== Arabidopsis thaliana At1g10490 RNA cytidine acetyltransferase 1 [Q9XIK4] ==

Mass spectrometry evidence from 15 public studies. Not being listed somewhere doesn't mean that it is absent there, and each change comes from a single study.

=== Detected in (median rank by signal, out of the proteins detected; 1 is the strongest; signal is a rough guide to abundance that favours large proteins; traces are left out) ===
• root; no. 2000 of 6200 (2 studies, 680 to 3300)
• mature pollen; no. 1700 of 3700 (1 study)
• seedling; no. 3700 of 6100 (1 study)
• seed; no. 4600 of 7800 (1 study)

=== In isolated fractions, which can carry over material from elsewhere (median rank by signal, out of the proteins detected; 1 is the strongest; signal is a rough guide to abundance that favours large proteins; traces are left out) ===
• inflorescence, nuclei-enriched extract; no. 690 of 3200 (1 study)

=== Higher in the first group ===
• Arabidopsis thaliana suspension cell cultures; phosphate vs phosphate-starved: 2.8x (n=4)
• seeds of Arabidopsis thaliana accession Col-0; imbibed (48 h) vs after-ripened seeds, monosomal fraction: 4.3x (n=3)
• seeds of Arabidopsis thaliana accession Col-0; imbibed (48 h) vs freshly harvested seeds, polysomal fraction: 8.2x (n=3)
• shoots of Arabidopsis thaliana seedlings; 48 h phosphate resupply vs continued phosphate starvation: 4.8x (n=4)

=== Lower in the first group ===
• seeds of Arabidopsis thaliana accession Cvi-0 vs seeds of Arabidopsis thaliana accession Col-0; Cvi-0 vs Col-0, imbibed seeds, monosomal fraction: 3.6x (n=3)
• Arabidopsis thaliana cell suspension cultures; light-grown vs dark-grown: quantified only in dark (n=4)
• Arabidopsis thaliana Col-0 plants; nitrogen starvation vs control with nitrogen: 5.1x (n=4)
• Arabidopsis thaliana plants; nitrogen starvation vs control with nitrogen, in atg8 nine-gene mutant: 3x (n=4)

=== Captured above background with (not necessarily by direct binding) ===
• anti-GFP immunoprecipitates from nuclei of inflorescence meristems of Arabidopsis thaliana 35S:AP1-GR ap1 cal plants; FUL-GFP pull-down vs control anti-GFP IP without FUL-GFP: quantified only in IM FUL-GFP IP (n=2)
• anti-GFP pull-downs from nuclei-enriched extracts of leaves of transgenic Arabidopsis thaliana plants; TRB1-GFP pull-down vs EDS1-GFP background control: 3.6x (n=3)
• anti-GFP pull-downs from nuclei-enriched extracts of leaves of transgenic Arabidopsis thaliana plants; TRB3-GFP pull-down vs EDS1-GFP background control: 3.9x (n=3)
• streptavidin pull-downs from 7-day-old Arabidopsis thaliana seedlings expressing TurboID-Venus-ROP6 vs streptavidin pull-downs from 7-day-old Arabidopsis thaliana seedlings expressing TurboID-YFP; TurboID-ROP6 pull-down vs TurboID-YFP alone, both IAA-treated: 8.4x (n=3)

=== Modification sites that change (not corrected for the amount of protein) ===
• K221 ubiquitination (K-ε-GG) (Q9XIK4): 10-day-old Arabidopsis thaliana seedlings; dexamethasone (10 µM, 6 h, VND7 induction) vs mock, in VND7-VP16-GR line: quantified only in VND7 DEX (n=4)